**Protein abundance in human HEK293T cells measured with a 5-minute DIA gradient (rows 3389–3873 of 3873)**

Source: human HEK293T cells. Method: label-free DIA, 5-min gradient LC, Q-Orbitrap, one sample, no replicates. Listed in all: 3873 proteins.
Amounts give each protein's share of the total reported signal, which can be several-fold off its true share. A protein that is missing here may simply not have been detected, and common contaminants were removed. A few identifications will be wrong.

Rank	Gene	Protein	Amount (ppm)
3389	ASAP1	Arf-GAP with SH3 domain, ANK repeat and PH domain-containing protein 1	18
3390	TACC1	Transforming acidic coiled-coil-containing protein 1	18
3391	PARD3	Partitioning defective 3 homolog	18
3392	TERF2	Telomeric repeat-binding factor 2	18
3393	NFYC	Nuclear transcription factor Y subunit gamma	18
3394	ERCC4	DNA repair endonuclease XPF	18
3395	POGLUT2	Protein O-glucosyltransferase 2	18
3396	SLC30A6	Zinc transporter 6	18
3397	APLP2	Amyloid beta precursor like protein 2	18
3398	DIS3L	DIS3-like exonuclease 1	18
3399	NSUN4	5-cytosine rRNA methyltransferase NSUN4	18
3400	TXNDC9	Thioredoxin domain-containing protein 9	18
3401	CDC42BPB	Serine/threonine-protein kinase MRCK beta	18
3402	OSBPL8	Oxysterol-binding protein-related protein 8	18
3403	ABT1	Activator of basal transcription 1	18
3404	STXBP3	Syntaxin-binding protein 3	18
3405	UHRF2	E3 ubiquitin-protein ligase UHRF2	18
3406	FBXW11	F-box/WD repeat-containing protein 11	18
3407	WDR91	WD repeat-containing protein 91	18
3408	ANKHD1	Ankyrin repeat and KH domain-containing protein 1	18
3409	ZNF787	Zinc finger protein 787	18
3410	PRKD2	Serine/threonine-protein kinase D2	18
3411	MITD1	MIT domain-containing protein 1	18
3412	RUSC1	AP-4 complex accessory subunit RUSC1	18
3413	DIAPH2	Protein diaphanous homolog 2	18
3414	PEX16	Peroxisomal membrane protein PEX16	18
3415	HPS5	BLOC-2 complex member HPS5	18
3416	CRTC3	CREB-regulated transcription coactivator 3	18
3417	GSK3B	Glycogen synthase kinase-3 beta	18
3418	MIOS	GATOR2 complex protein MIOS	18
3419	PPP4R1	Serine/threonine-protein phosphatase 4 regulatory subunit 1	18
3420	TSC1	Hamartin	18
3421	CALCOCO2	Calcium-binding and coiled-coil domain-containing protein 2	18
3422	L3MBTL2	Lethal(3)malignant brain tumor-like protein 2	18
3423	KIF21A	Kinesin-like protein KIF21A	18
3424	DNAAF2	Protein kintoun	18
3425	TIMELESS	Protein timeless homolog	18
3426	CWC27	Spliceosome-associated protein CWC27 homolog	18
3427	ZGPAT	Zinc finger CCCH-type with G patch domain-containing protein	18
3428	FAM76B	Protein FAM76B	18
3429	TRIM56	E3 ubiquitin-protein ligase TRIM56	18
3430	PGS1	CDP-diacylglycerol--glycerol-3-phosphate 3-phosphatidyltransferase, mitochondrial	18
3431	CUTA	Protein CutA	17
3432	FKBP14	Peptidyl-prolyl cis-trans isomerase FKBP14	17
3433	ATAD2	ATPase family AAA domain-containing protein 2	17
3434	ARPC1B	Actin-related protein 2/3 complex subunit 1B	17
3435	ZNF629	Zinc finger protein 629	17
3436	MTF2	Metal-response element-binding transcription factor 2	17
3437	ZNF316	Zinc finger protein 316	17
3438	CASTOR2	Cytosolic arginine sensor for mTORC1 subunit 2	17
3439	CNNM4	Metal transporter CNNM4	17
3440	DHRS11	Dehydrogenase/reductase SDR family member 11	17
3441	RAB12	Ras-related protein Rab-12	17
3442	COMMD9	COMM domain-containing protein 9	17
3443	EHBP1	EH domain-binding protein 1	17
3444	KIF20B	Kinesin-like protein KIF20B	17
3445	DHX40	Probable ATP-dependent RNA helicase DHX40	17
3446	ZBTB21	Zinc finger and BTB domain-containing protein 21	17
3447	NARS2	Asparaginyl-tRNA synthetase	17
3448	MTG2	Mitochondrial ribosome-associated GTPase 2	17
3449	GAN	Gigaxonin	17
3450	WASHC2A/WASHC2C	WASH complex subunit 2A	17
3451	ATP9A	Probable phospholipid-transporting ATPase IIA	17
3452	TMBIM6	Bax inhibitor 1	17
3453	PPP6R1	Serine/threonine-protein phosphatase 6 regulatory subunit 1	17
3454	SKA3	Spindle and kinetochore-associated protein 3	17
3455	JMY	Junction-mediating and -regulatory protein	17
3456	PDLIM3	PDZ and LIM domain protein 3	17
3457	CERT1	Ceramide transfer protein	17
3458	OSCP1	Protein OSCP1	17
3459	ZNF362	Zinc finger protein 362	17
3460	UBR1	E3 ubiquitin-protein ligase UBR1	17
3461	MOCS1	Molybdenum cofactor biosynthesis protein 1	17
3462	ZNF609	Zinc finger protein 609	17
3463	MANF	Mesencephalic astrocyte-derived neurotrophic factor	17
3464	TMEM209	Transmembrane protein 209	16
3465	ERCC6L	DNA excision repair protein ERCC-6-like	16
3466	OTUB1	Ubiquitin thioesterase OTUB1	16
3467	AURKA	Aurora kinase A	16
3468	ZFYVE9	Zinc finger FYVE domain-containing protein 9	16
3469	ZNF281	Zinc finger protein 281	16
3470	SPAG5	Sperm-associated antigen 5	16
3471	VPS41	Vacuolar protein sorting-associated protein 41 homolog	16
3472	MRPL13	Large ribosomal subunit protein uL13m	16
3473	UCKL1	Uridine-cytidine kinase-like 1	16
3474	GUF1	Translation factor GUF1, mitochondrial	16
3475	RNF31	E3 ubiquitin-protein ligase RNF31	16
3476	INIP	SOSS complex subunit C	16
3477	TSEN54	tRNA-splicing endonuclease subunit Sen54	16
3478	SPECC1L	Cytospin-A	16
3479	METAP2	Methionine aminopeptidase 2	16
3480	CDV3	Protein CDV3 homolog	16
3481	HEMK2	Methyltransferase HEMK2	16
3482	MASTL	Serine/threonine-protein kinase greatwall	16
3483	NOM1	Nucleolar MIF4G domain-containing protein 1	16
3484	ZMYM3	Zinc finger MYM-type protein 3	16
3485	TRA2A	Transformer-2 protein homolog alpha	16
3486	VPS13A	Intermembrane lipid transfer protein VPS13A	16
3487	WDR47	WD repeat-containing protein 47	16
3488	MED12	Mediator of RNA polymerase II transcription subunit 12	16
3489	ARNT	Aryl hydrocarbon receptor nuclear translocator	16
3490	UTP3	Something about silencing protein 10	16
3491	USP8	Ubiquitin carboxyl-terminal hydrolase 8	16
3492	MRPS35	Small ribosomal subunit protein mS35	16
3493	VPS11	Vacuolar protein sorting-associated protein 11 homolog	16
3494	OXSM	3-oxoacyl-[acyl-carrier-protein] synthase, mitochondrial	16
3495	PPP1R12C	Protein phosphatase 1 regulatory subunit 12C	16
3496	PBX2	Pre-B-cell leukemia transcription factor 2	16
3497	MAN2A1	Alpha-mannosidase 2	16
3498	ATG2B	Autophagy-related protein 2 homolog B	16
3499	PDSS1	All trans-polyprenyl-diphosphate synthase PDSS1	16
3500	ITGA1	Integrin alpha-1	16
3501	WDR59	GATOR2 complex protein WDR59	15
3502	DCAF11	DDB1- and CUL4-associated factor 11	15
3503	COQ3	Ubiquinone biosynthesis O-methyltransferase, mitochondrial	15
3504	ADAM9	Disintegrin and metalloproteinase domain-containing protein 9	15
3505	ATP6V1C1	V-type proton ATPase subunit C 1	15
3506	MAZ	Myc-associated zinc finger protein	15
3507	NOA1	Nitric oxide-associated protein 1	15
3508	KIDINS220	Kinase D-interacting substrate of 220 kDa	15
3509	AARSD1	Alanyl-tRNA editing protein Aarsd1	15
3510	CKAP2L	Cytoskeleton-associated protein 2-like	15
3511	FAR1	Fatty acyl-CoA reductase 1	15
3512	ERCC6	DNA excision repair protein ERCC-6	15
3513	GNAZ	Guanine nucleotide-binding protein G(z) subunit alpha	15
3514	PCNT	Pericentrin	15
3515	SRGAP2	SLIT-ROBO Rho GTPase-activating protein 2	15
3516	WDR74	WD repeat-containing protein 74	15
3517	DDX59	Probable ATP-dependent RNA helicase DDX59	15
3518	GJA1	Gap junction alpha-1 protein	15
3519	PMM2	Phosphomannomutase 2	15
3520	DENND4C	DENN domain-containing protein 4C	15
3521	LMO7	LIM domain only protein 7	15
3522	ELMO2	Engulfment and cell motility protein 2	15
3523	SLAIN2	SLAIN motif-containing protein 2	15
3524	PPOX	Protoporphyrinogen oxidase	15
3525	KBTBD11	Kelch repeat and BTB domain-containing protein 11	15
3526	CTCF	Transcriptional repressor CTCF	15
3527	TYW3	tRNA wybutosine-synthesizing protein 3 homolog	15
3528	SERPINB9	Serpin B9	15
3529	MIER1	Mesoderm induction early response protein 1	15
3530	ZNHIT6	Box C/D snoRNA protein 1	15
3531	ZC3H14	Zinc finger CCCH domain-containing protein 14	15
3532	USP30	Ubiquitin carboxyl-terminal hydrolase 30	15
3533	GHDC	GH3 domain-containing protein	15
3534	SORT1	Sortilin	15
3535	TLN2	Talin-2	14
3536	TXNIP	Thioredoxin-interacting protein	14
3537	PDK2	[Pyruvate dehydrogenase (acetyl-transferring)] kinase isozyme 2, mitochondrial	14
3538	PLCG2	1-phosphatidylinositol 4,5-bisphosphate phosphodiesterase gamma-2	14
3539	GPRIN1	G protein-regulated inducer of neurite outgrowth 1	14
3540	GDAP2	Ganglioside-induced differentiation-associated protein 2	14
3541	GTF2E2	Transcription initiation factor IIE subunit beta	14
3542	PPFIBP1	Liprin-beta-1	14
3543	MEN1	Menin	14
3544	RAD9A	Cell cycle checkpoint control protein RAD9A	14
3545	TAF8	Transcription initiation factor TFIID subunit 8	14
3546	ASF1B	Histone chaperone ASF1B	14
3547	PINX1	PIN2/TERF1-interacting telomerase inhibitor 1	14
3548	GTF2E1	General transcription factor IIE subunit 1	14
3549	UBE2B	Ubiquitin-conjugating enzyme E2 B	14
3550	CHD8	Chromodomain-helicase-DNA-binding protein 8	14
3551	OPTN	Optineurin	14
3552	HOXB6	Homeobox protein Hox-B6	14
3553	RELCH	RAB11-binding protein RELCH	14
3554	ATM	Serine-protein kinase ATM	14
3555	TRAF3	TNF receptor-associated factor 3	14
3556	NEK4	Serine/threonine-protein kinase Nek4	14
3557	PAN3	PAN2-PAN3 deadenylation complex subunit PAN3	14
3558	PTPN13	Tyrosine-protein phosphatase non-receptor type 13	14
3559	SEPTIN5	Septin-5	14
3560	SAC3D1	SAC3 domain-containing protein 1	13
3561	PIKFYVE	1-phosphatidylinositol 3-phosphate 5-kinase	13
3562	ERCC2	General transcription and DNA repair factor IIH helicase subunit XPD	13
3563	PSMD5	26S proteasome non-ATPase regulatory subunit 5	13
3564	GOSR2	Golgi SNAP receptor complex member 2	13
3565	C9orf40	Uncharacterized protein C9orf40	13
3566	FASTKD5	FAST kinase domain-containing protein 5, mitochondrial	13
3567	MICALL1	MICAL-like protein 1	13
3568	FAM83H	Protein FAM83H	13
3569	KLHL11	Kelch-like protein 11	13
3570	UTP23	rRNA-processing protein UTP23 homolog	13
3571	ELL	RNA polymerase II elongation factor ELL	13
3572	KAT2A	Histone acetyltransferase KAT2A	13
3573	AGPAT5	1-acyl-sn-glycerol-3-phosphate acyltransferase epsilon	13
3574	GXYLT1	Glucoside xylosyltransferase 1	13
3575	BCOR	BCL-6 corepressor	13
3576	PLPP6	Polyisoprenoid diphosphate/phosphate phosphohydrolase PLPP6	13
3577	ODR4	Protein odr-4 homolog	13
3578	SRSF9	Serine/arginine-rich splicing factor 9	13
3579	MOCS3	Adenylyltransferase and sulfurtransferase MOCS3	13
3580	RPS6KA5	Ribosomal protein S6 kinase alpha-5	13
3581	SMARCAL1	SWI/SNF-related matrix-associated actin-dependent regulator of chromatin subfamily A-like protein 1	13
3582	TPD52L1	Tumor protein D53	13
3583	DNTTIP1	Deoxynucleotidyltransferase terminal-interacting protein 1	13
3584	VPS37A	Vacuolar protein sorting-associated protein 37A	13
3585	FBXO21	F-box only protein 21	13
3586	SNX4	Sorting nexin-4	13
3587	DROSHA	Ribonuclease 3	13
3588	SYK	Tyrosine-protein kinase SYK	13
3589	NFKB2	Nuclear factor NF-kappa-B p100 subunit	13
3590	ZYG11B	Protein zyg-11 homolog B	13
3591	CAPN7	Calpain-7	13
3592	EHMT1	Histone-lysine N-methyltransferase EHMT1	13
3593	HAUS1	HAUS augmin-like complex subunit 1	13
3594	BLTP3A	Bridge-like lipid transfer protein family member 3A	12
3595	EFCAB7	EF-hand calcium-binding domain-containing protein 7	12
3596	ERAL1	GTPase Era, mitochondrial	12
3597	NID1	Nidogen-1	12
3598	FASTKD2	FAST kinase domain-containing protein 2, mitochondrial	12
3599	KPTN	KICSTOR complex protein kaptin	12
3600	MCM10	Protein MCM10 homolog	12
3601	HOOK3	Protein Hook homolog 3	12
3602	SFXN3	Sideroflexin-3	12
3603	ZBTB33	Transcriptional regulator Kaiso	12
3604	CMBL	Carboxymethylenebutenolidase homolog	12
3605	UBL7	Ubiquitin-like protein 7	12
3606	MYO5A	Unconventional myosin-Va	12
3607	STAG1	Cohesin subunit SA-1	12
3608	HASPIN	Serine/threonine-protein kinase haspin	12
3609	BCR	Breakpoint cluster region protein	12
3610	MCM3AP	Germinal-center associated nuclear protein	12
3611	TRABD	TraB domain-containing protein	12
3612	PSMA4	Proteasome subunit alpha type-4	12
3613	KIRREL1	Kin of IRRE-like protein 1	12
3614	MFN2	Mitofusin-2	12
3615	SETDB1	Histone-lysine N-methyltransferase SETDB1	12
3616	OGFOD3	2-oxoglutarate and iron-dependent oxygenase domain-containing protein 3	12
3617	PNPLA6	Patatin-like phospholipase domain-containing protein 6	12
3618	H6PD	GDH/6PGL endoplasmic bifunctional protein	12
3619	KEAP1	Kelch-like ECH-associated protein 1	12
3620	DLGAP4	Disks large-associated protein 4	12
3621	ZNF24	Zinc finger protein 24	11
3622	BZW2	eIF5-mimic protein 1	11
3623	CDK13	Cyclin-dependent kinase 13	11
3624	SYNJ2	Synaptojanin-2	11
3625	NT5C3A	Cytosolic 5'-nucleotidase 3A	11
3626	CEP170B	Centrosomal protein of 170 kDa protein B	11
3627	ZMYM2	Zinc finger MYM-type protein 2	11
3628	ADAT1	tRNA-specific adenosine deaminase 1	11
3629	SIL1	Nucleotide exchange factor SIL1	11
3630	ARMH3	Armadillo-like helical domain-containing protein 3	11
3631	RPAP2	Putative RNA polymerase II subunit B1 CTD phosphatase RPAP2	11
3632	MICAL3	[F-actin]-monooxygenase MICAL3	11
3633	ZNF691	Zinc finger protein 691	11
3634	THNSL1	Threonine synthase-like 1	11
3635	CDK7	Cyclin-dependent kinase 7	11
3636	ARHGAP8	Rho GTPase-activating protein 8	11
3637	KAT8	Histone acetyltransferase KAT8	11
3638	UIMC1	BRCA1-A complex subunit RAP80	11
3639	CDK19	Cyclin-dependent kinase 19	11
3640	VPS35L	VPS35 endosomal protein-sorting factor-like	11
3641	NHSL3	NHS-like protein 3	11
3642	DOK1	Docking protein 1	11
3643	SYNRG	Synergin gamma	11
3644	PRKAR2B	cAMP-dependent protein kinase type II-beta regulatory subunit	11
3645	DDHD2	Triacylglycerol hydrolase DDHD2	11
3646	GCA	Grancalcin	11
3647	PPTC7	Protein phosphatase PTC7 homolog	11
3648	PTRH1	Peptidyl-tRNA hydrolase	11
3649	PHLDB2	Pleckstrin homology-like domain family B member 2	11
3650	RTN4IP1	NAD(P)H oxidoreductase RTN4IP1, mitochondrial	11
3651	ADA	Adenosine deaminase	11
3652	EML3	Echinoderm microtubule-associated protein-like 3	11
3653	DVL2	Segment polarity protein dishevelled homolog DVL-2	11
3654	PPP1R21	Protein phosphatase 1 regulatory subunit 21	11
3655	HSCB	Iron-sulfur cluster co-chaperone protein HscB	11
3656	PTPRA	Receptor-type tyrosine-protein phosphatase alpha	11
3657	NCOA7	Nuclear receptor coactivator 7	11
3658	KHNYN	Protein KHNYN	11
3659	TTC21B	Tetratricopeptide repeat protein 21B	11
3660	FNBP1	Formin-binding protein 1	11
3661	ATAD5	ATPase family AAA domain-containing protein 5	10
3662	USP36	Ubiquitin carboxyl-terminal hydrolase 36	10
3663	AZI2	5-azacytidine-induced protein 2	10
3664	INTS12	Integrator complex subunit 12	10
3665	P3H3	Prolyl 3-hydroxylase 3	10
3666	TUBGCP6	Gamma-tubulin complex component 6	10
3667	NUMB	Protein numb homolog	10
3668	ARHGEF40	Rho guanine nucleotide exchange factor 40	10
3669	USP16	Ubiquitin carboxyl-terminal hydrolase 16	10
3670	MRGBP	MRG/MORF4L-binding protein	10
3671	USP33	Ubiquitin carboxyl-terminal hydrolase 33	10
3672	NME7	Nucleoside diphosphate kinase homolog 7	10
3673	CARMIL2	Capping protein, Arp2/3 and myosin-I linker protein 2	10
3674	ZZZ3	ZZ-type zinc finger-containing protein 3	10
3675	CENPE	Centromere-associated protein E	10
3676	RRP9	U3 small nucleolar RNA-interacting protein 2	10
3677	EIF2AK4	eIF-2-alpha kinase GCN2	10
3678	FAM193A	Protein FAM193A	10
3679	ITPR3	Inositol 1,4,5-trisphosphate-gated calcium channel ITPR3	9.9
3680	TDRD3	Tudor domain-containing protein 3	9.9
3681	ZWINT	Outer kinetochore KNL1 complex subunit ZWINT	9.9
3682	RBCK1	RanBP-type and C3HC4-type zinc finger-containing protein 1	9.9
3683	SIRT1	NAD-dependent protein deacetylase sirtuin-1	9.8
3684	ANAPC11	Anaphase-promoting complex subunit 11	9.8
3685	FAM171A2	Protein FAM171A2	9.8
3686	WAC	WW domain-containing adapter protein with coiled-coil	9.8
3687	SPIN1	Spindlin-1	9.8
3688	SYNJ1	Synaptojanin-1	9.7
3689	ZNF143	Zinc finger protein 143	9.7
3690	SLC41A3	Solute carrier family 41 member 3	9.6
3691	LSM7	U6 snRNA-associated Sm-like protein LSm7	9.6
3692	TECPR2	Tectonin beta-propeller repeat-containing protein 2	9.6
3693	ACOX3	Peroxisomal acyl-coenzyme A oxidase 3	9.6
3694	PRKAG2	5'-AMP-activated protein kinase subunit gamma-2	9.6
3695	DCUN1D4	DCN1-like protein 4	9.6
3696	DIP2B	Disco-interacting protein 2 homolog B	9.5
3697	TNIK	TRAF2 and NCK-interacting protein kinase	9.5
3698	MID1	E3 ubiquitin-protein ligase Midline-1	9.5
3699	RAB11FIP5	Rab11 family-interacting protein 5	9.5
3700	PRR11	Proline-rich protein 11	9.4
3701	LRCH2	Leucine-rich repeat and calponin homology domain-containing protein 2	9.4
3702	CFAP36	Cilia- and flagella-associated protein 36	9.4
3703	HMBOX1	Homeobox-containing protein 1	9.3
3704	OSBPL3	Oxysterol-binding protein-related protein 3	9.3
3705	ENGASE	Cytosolic endo-beta-N-acetylglucosaminidase	9.2
3706	RILPL1	RILP-like protein 1	9.2
3707	RPAP1	RNA polymerase II-associated protein 1	9.1
3708	DCAF8	DDB1- and CUL4-associated factor 8	9.1
3709	CCDC88A	Girdin	9.1
3710	KSR1	Kinase suppressor of Ras 1	9.1
3711	DOCK1	Dedicator of cytokinesis protein 1	9.1
3712	CENPI	Centromere protein I	9.1
3713	RBM47	RNA-binding protein 47	9
3714	MAPT	Microtubule-associated protein tau	9
3715	MARCKSL1	MARCKS-related protein	9
3716	HMGXB4	HMG domain-containing protein 4	9
3717	AFG2B	ATPase family gene 2 protein homolog B	8.9
3718	CHMP7	Charged multivesicular body protein 7	8.9
3719	CCP110	Centriolar coiled-coil protein of 110 kDa	8.9
3720	ANAPC5	Anaphase-promoting complex subunit 5	8.9
3721	PPP6C	Serine/threonine-protein phosphatase 6 catalytic subunit	8.9
3722	TANC1	Protein TANC1	8.8
3723	FBXL20	F-box/LRR-repeat protein 20	8.8
3724	TAB2	TGF-beta-activated kinase 1 and MAP3K7-binding protein 2	8.8
3725	GTF2H1	General transcription factor IIH subunit 1	8.7
3726	ISL2	Insulin gene enhancer protein ISL-2	8.7
3727	TRIM32	E3 ubiquitin-protein ligase TRIM32	8.7
3728	RABEP2	Rab GTPase-binding effector protein 2	8.7
3729	SCARF2	Scavenger receptor class F member 2	8.7
3730	LIMK1	LIM domain kinase 1	8.7
3731	YEATS2	YEATS domain-containing protein 2	8.7
3732	INTS14	Integrator complex subunit 14	8.6
3733	OSBPL6	Oxysterol-binding protein-related protein 6	8.6
3734	THOC7	THO complex subunit 7	8.5
3735	MME	Neprilysin	8.5
3736	UNC13B	Protein unc-13 homolog B	8.4
3737	RALGAPA2	Ral GTPase-activating protein subunit alpha-2	8.3
3738	DNMBP	Dynamin-binding protein	8.3
3739	TAF5L	TAF5-like RNA polymerase II p300/CBP-associated factor-associated factor 65 kDa subunit 5L	8.3
3740	FAM20B	Glycosaminoglycan xylosylkinase	8.2
3741	NPHP3	Nephrocystin-3	8.2
3742	TRADD	Tumor necrosis factor receptor type 1-associated DEATH domain protein	8.2
3743	CNN2	Calponin-2	8.2
3744	ARFGEF3	Brefeldin A-inhibited guanine nucleotide-exchange protein 3	8.2
3745	USP46	Ubiquitin carboxyl-terminal hydrolase 46	8.1
3746	CYP20A1	Cytochrome P450 20A1	8.1
3747	OSBPL10	Oxysterol-binding protein-related protein 10	8
3748	NIBAN1	Protein Niban 1	8
3749	TANGO6	Transport and Golgi organization protein 6 homolog	8
3750	MSI2	RNA-binding protein Musashi homolog 2	7.9
3751	SMYD4	Protein-lysine N-methyltransferase SMYD4	7.9
3752	MAP3K20	Mitogen-activated protein kinase kinase kinase 20	7.9
3753	LAMB2	Laminin subunit beta-2	7.9
3754	TEPSIN	AP-4 complex accessory subunit Tepsin	7.9
3755	CAMSAP1	Calmodulin-regulated spectrin-associated protein 1	7.8
3756	SPATS2	Spermatogenesis-associated serine-rich protein 2	7.8
3757	KMT2D	Histone-lysine N-methyltransferase 2D	7.8
3758	DAP	Death-associated protein 1	7.8
3759	ATP6V1F	V-type proton ATPase subunit F	7.8
3760	PTPRS	Receptor-type tyrosine-protein phosphatase S	7.8
3761	EXO1	Exonuclease 1	7.7
3762	CPNE1	Copine-1	7.7
3763	FAM210A	Protein FAM210A	7.6
3764	BOLA3	BolA-like protein 3	7.6
3765	CRCP	DNA-directed RNA polymerase III subunit RPC9	7.5
3766	DGAT1	Diacylglycerol O-acyltransferase 1	7.5
3767	INPP5B	Type II inositol 1,4,5-trisphosphate 5-phosphatase	7.5
3768	EDARADD	Ectodysplasin-A receptor-associated adapter protein	7.5
3769	EEF2K	Eukaryotic elongation factor 2 kinase	7.4
3770	DMXL2	DmX-like protein 2	7.1
3771	EFNB1	Ephrin-B1	7.1
3772	TRIM24	Transcription intermediary factor 1-alpha	7.1
3773	RMC1	Regulator of MON1-CCZ1 complex	7
3774	C2orf69	Mitochondrial protein C2orf69	7
3775	MIGA1	Mitoguardin 1	6.9
3776	PKP4	Plakophilin-4	6.8
3777	RAI1	Retinoic acid-induced protein 1	6.8
3778	NKTR	NK-tumor recognition protein	6.7
3779	SPG7	Mitochondrial inner membrane m-AAA protease component paraplegin	6.7
3780	CIAO2A	Cytosolic iron-sulfur assembly component 2A	6.6
3781	RXRA	Retinoic acid receptor RXR-alpha	6.6
3782	TRIM26	Tripartite motif-containing protein 26	6.5
3783	RASAL2	Ras GTPase-activating protein nGAP	6.5
3784	POLR3G	DNA-directed RNA polymerase III subunit RPC7	6.5
3785	POM121	Nuclear envelope pore membrane protein POM 121	6.5
3786	KAT6A	Histone acetyltransferase KAT6A	6.4
3787	ARHGAP21	Rho GTPase-activating protein 21	6.4
3788	BRCA1	Breast cancer type 1 susceptibility protein	6.4
3789	PMS2	Mismatch repair endonuclease PMS2	6.4
3790	ASPM	Abnormal spindle-like microcephaly-associated protein	6.4
3791	PDZD8	PDZ domain-containing protein 8	6.3
3792	N4BP2L2	NEDD4-binding protein 2-like 2	6.3
3793	ZMAT3	Zinc finger matrin-type protein 3	6.2
3794	THAP12	52 kDa repressor of the inhibitor of the protein kinase	6.1
3795	KIAA1671	Uncharacterized protein KIAA1671	6.1
3796	RB1CC1	RB1-inducible coiled-coil protein 1	6.1
3797	IRS2	Insulin receptor substrate 2	6.1
3798	PGAP1	GPI inositol-deacylase	6
3799	LONP2	Lon protease homolog 2, peroxisomal	6
3800	HDAC3	Histone deacetylase 3	5.9
3801	IQGAP3	Ras GTPase-activating-like protein IQGAP3	5.9
3802	ZSWIM8	Zinc finger SWIM domain-containing protein 8	5.9
3803	ADCK1	AarF domain-containing protein kinase 1	5.8
3804	CPNE8	Copine-8	5.7
3805	TOMM40L	Mitochondrial import receptor subunit TOM40B	5.7
3806	KMT2C	Histone-lysine N-methyltransferase 2C	5.6
3807	BRSK2	Serine/threonine-protein kinase BRSK2	5.6
3808	PHF2	Lysine-specific demethylase PHF2	5.6
3809	PCDH9	Protocadherin-9	5.6
3810	GNPNAT1	Glucosamine 6-phosphate N-acetyltransferase	5.6
3811	MARK3	MAP/microtubule affinity-regulating kinase 3	5.5
3812	MCRS1	Microspherule protein 1	5.5
3813	SLC29A1	Equilibrative nucleoside transporter 1	5.4
3814	PIK3R4	Phosphoinositide 3-kinase regulatory subunit 4	5.3
3815	ALG13	UDP-N-acetylglucosamine transferase subunit ALG13	5.2
3816	DUSP12	Dual specificity protein phosphatase 12	5.2
3817	FHL2	Four and a half LIM domains protein 2	5.2
3818	RIOK2	Serine/threonine-protein kinase RIO2	5.2
3819	TCEAL4	Transcription elongation factor A protein-like 4	5.1
3820	RECQL5	ATP-dependent DNA helicase Q5	5
3821	TRAPPC10	Trafficking protein particle complex subunit 10	5
3822	GCC1	GRIP and coiled-coil domain-containing protein 1	4.9
3823	ICE2	Little elongation complex subunit 2	4.8
3824	RLF	Zinc finger protein Rlf	4.8
3825	NFX1	Transcriptional repressor NF-X1	4.7
3826	MAGI1	Membrane-associated guanylate kinase, WW and PDZ domain-containing protein 1	4.7
3827	ZNF358	Zinc finger protein 358	4.6
3828	HOXA5	Homeobox protein Hox-A5	4.6
3829	RRN3	RNA polymerase I-specific transcription initiation factor RRN3	4.5
3830	RICTOR	Rapamycin-insensitive companion of mTOR	4.5
3831	PPM1D	Protein phosphatase 1D	4.5
3832	HES1	Transcription factor HES-1	4.4
3833	EP300	Histone acetyltransferase p300	4.3
3834	REPIN1	DNA-binding protein REPIN1	4.3
3835	CLIP2	CAP-Gly domain-containing linker protein 2	4.3
3836	WDR41	WD repeat-containing protein 41	4.3
3837	RECQL4	ATP-dependent DNA helicase Q4	4.3
3838	INSR	Insulin receptor	4.2
3839	DTNBP1	Dysbindin	4.2
3840	TRAFD1	TRAF-type zinc finger domain-containing protein 1	4.2
3841	MOCOS	Molybdenum cofactor sulfurase	4
3842	MGA	MAX gene-associated protein	3.9
3843	RALGAPA1	Ral GTPase-activating protein subunit alpha-1	3.9
3844	MMS22L	Protein MMS22-like	3.7
3845	ZEB2	Zinc finger E-box-binding homeobox 2	3.6
3846	EOLA1/EOLA2	Protein EOLA1	3.6
3847	SSH2	Protein phosphatase Slingshot homolog 2	3.5
3848	DMXL1	DmX-like protein 1	3.4
3849	RAPGEF6	Rap guanine nucleotide exchange factor 6	3.4
3850	C2CD2L	Phospholipid transfer protein C2CD2L	3.3
3851	SPECC1	Cytospin-B	3.3
3852	SMG7	Nonsense-mediated mRNA decay factor SMG7	3.2
3853	ZNF460	Zinc finger protein 460	3.1
3854	CENPC	Centromere protein C	3.1
3855	TSEN2	tRNA-splicing endonuclease subunit Sen2	2.9
3856	WDR35	WD repeat-containing protein 35	2.9
3857	MIS18BP1	Mis18-binding protein 1	2.7
3858	PPP4R3B	Serine/threonine-protein phosphatase 4 regulatory subunit 3B	2.6
3859	MALSU1	Mitochondrial assembly of ribosomal large subunit protein 1	2.4
3860	DPF2	Zinc finger protein ubi-d4	2.4
3861	ARHGEF6	Rho guanine nucleotide exchange factor 6	2.3
3862	VPS18	Vacuolar protein sorting-associated protein 18 homolog	2.3
3863	ZNF664	Zinc finger protein 664	2.3
3864	MAP3K1	Mitogen-activated protein kinase kinase kinase 1	2.1
3865	MARCKS	Myristoylated alanine-rich C-kinase substrate	1.6
3866	KICS2	KICSTOR subunit 2	1.6
3867	DCXR	L-xylulose reductase	1.6
3868	RTTN	Rotatin	1.6
3869	ATP11A	Phospholipid-transporting ATPase IH	1.5
3870	RWDD3	RWD domain-containing protein 3	1.4
3871	CRYBG3	Very large A-kinase anchor protein	1.3
3872	EGFR	Epidermal growth factor receptor	1.2
3873	CACHD1	VWFA and cache domain-containing protein 1	1.1